SMOC1, SPARC related modular calcium binding 1, Macaca mulatta [A0A1D5QP17]

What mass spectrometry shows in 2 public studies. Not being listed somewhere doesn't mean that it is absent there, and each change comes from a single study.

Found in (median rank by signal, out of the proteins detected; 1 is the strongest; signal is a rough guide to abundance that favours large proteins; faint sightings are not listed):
- cerebrospinal fluid | #390 of 750 (1 study)
- femoral artery | #1100 of 3500 (1 study)
- aortic arch | #1700 of 4800 (1 study)
- carotid artery | #2200 of 4500 (1 study)
- femoral vein | #2000 of 3300 (1 study)
- hypothalamus | #4200 of 6100 (1 study)